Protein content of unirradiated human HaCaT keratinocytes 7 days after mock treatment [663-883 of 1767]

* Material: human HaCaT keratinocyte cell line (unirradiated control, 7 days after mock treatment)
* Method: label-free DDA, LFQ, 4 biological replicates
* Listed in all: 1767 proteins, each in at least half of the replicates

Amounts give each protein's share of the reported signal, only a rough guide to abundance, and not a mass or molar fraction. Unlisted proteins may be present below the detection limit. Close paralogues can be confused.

Symbol	Abundance (%)
ARPC3	0.022
SAFB	0.022
H1-4	0.022
PSMC4	0.022
GNPDA1	0.022
SF3B2	0.022
NHP2	0.022
FUBP3	0.022
STAT3	0.022
PSMC5	0.022
ARHGDIB	0.022
ITPA	0.022
MYDGF	0.022
AP2B1	0.022
EPRS1	0.022
ERP29	0.022
H1-10	0.022
TBCA	0.022
PSMB9	0.022
HNRNPUL1	0.022
PABPN1	0.022
CSNK2A1/CSNK2A3	0.021
TSN	0.021
PSMB3	0.021
LTA4H	0.021
MYL3/MYL1	0.021
MCTS1	0.021
PSMD4	0.021
BLVRB	0.021
FARSA	0.021
MIX23	0.021
GART	0.021
ARPC5	0.021
SUCLG1	0.021
RALA/RALB	0.021
ISOC2	0.021
ALDH3A2	0.021
BOLA2	0.021
CAND1	0.021
PABPC4	0.021
RBM39	0.021
GPD2	0.021
NDUFV1	0.021
IL1RN	0.021
TES	0.021
EIF5	0.021
PSMB8	0.021
KRT9	0.021
RPL37A	0.021
HIBADH	0.021
ACTR2	0.021
GLOD4	0.021
SNRPC	0.021
COPZ1	0.02
PHPT1	0.02
EDF1	0.02
ADK	0.02
CNN2	0.02
HPRT1	0.02
SKP1	0.02
COASY	0.02
PYGB	0.02
COPB1	0.02
VPS35	0.02
GNAI2	0.02
MYH14	0.02
GSS	0.02
MYO1B	0.02
RPL24	0.02
SF3A3	0.02
ANXA3	0.02
ACTR1A	0.02
TRIM25	0.02
ACTL6A	0.02
COPA	0.02
EIF3H	0.02
RAB11A/RAB11B	0.02
PSMD2	0.02
ATP5MG	0.02
PPIL1	0.02
ANP32E	0.019
HSD17B4	0.019
NUMA1	0.019
TARS1	0.019
TPD52	0.019
PAICS	0.019
MCM4	0.019
BCAM	0.019
ARPC5L	0.019
DDX6	0.019
PRDX4	0.019
TXNDC5	0.019
SDHB	0.019
EPS8L2	0.019
MCM3	0.019
ALYREF	0.019
AIMP2	0.019
IARS1	0.019
PFKL	0.019
CHMP4B	0.019
SCFD1	0.019
WDR77	0.019
VPS4B	0.019
VPS29	0.019
DSG2	0.019
COPG1	0.019
EIF3G	0.019
OGDH	0.018
PPP1R14B	0.018
AARS1	0.018
STK24	0.018
BCLAF1	0.018
SNRNP70	0.018
SRSF6	0.018
CIRBP	0.018
METAP2	0.018
SNRNP200	0.018
EIF4A3	0.018
PDHA1	0.018
PSMD1	0.018
RPA3	0.018
BID	0.018
PNP	0.018
H1-3	0.018
SUMO1/SUMO1P1	0.018
MAGOH/MAGOHB	0.018
PSMB5	0.018
RBM25	0.018
FEN1	0.018
ATP5PB	0.018
SLIRP	0.018
NHERF1	0.018
CAPZA2	0.018
ARPC4	0.018
DBNL	0.018
CNPY2	0.018
IDH3G	0.018
PAFAH1B1	0.018
EFHD2	0.017
UBE2V1/UBE2V2	0.017
UBE2N/UBE2NL	0.017
EIF2S2	0.017
TOMM70	0.017
RPL26/RPL26L1	0.017
NDUFS8	0.017
CPSF6	0.017
RAB10	0.017
EIF4G1	0.017
AIMP1	0.017
SPTBN1	0.017
NDUFV2	0.017
DPY30	0.017
UCHL3	0.017
CDV3	0.017
JPT2	0.017
TMED10	0.017
TPP1	0.017
TMOD3	0.017
ELAVL1	0.017
F11R	0.017
SSRP1	0.017
NDUFS6	0.017
CARHSP1	0.017
UGP2	0.017
SARG	0.017
AHSA1	0.017
RPL19	0.017
TPR	0.017
PSMD14	0.017
DNAJC8	0.017
CAPRIN1	0.016
NPC2	0.016
EIF1AX/EIF1AY	0.016
STOML2	0.016
VTA1	0.016
GATD3	0.016
PITPNB	0.016
EIF3D	0.016
PGM2	0.016
NPM3	0.016
MTCH2	0.016
SFXN1	0.016
NDUFA10	0.016
LGALS3BP	0.016
PSMC3	0.016
THRAP3	0.016
MRRF	0.016
CPNE1	0.016
HSPH1	0.016
PTBP3	0.016
CROCC	0.016
SLC7A5	0.016
PAK2	0.016
RAE1	0.016
VAT1	0.016
IPO5	0.016
GTF2F2	0.016
UBXN1	0.016
CISD1	0.016
SF3A1	0.016
COPB2	0.016
NDUFB9	0.016
NDRG1	0.016
VASP	0.016
RAB5C	0.016
CNP	0.016
CKAP4	0.016
VBP1	0.016
RAD50	0.016
TOMM22	0.016
TFG	0.015
PDCD6IP	0.015
BLVRA	0.015
SRSF10	0.015
WDR5	0.015
TUBB3	0.015
FAM83H	0.015
SEC13	0.015
ACOT7	0.015
MTAP	0.015
GTF2F1	0.015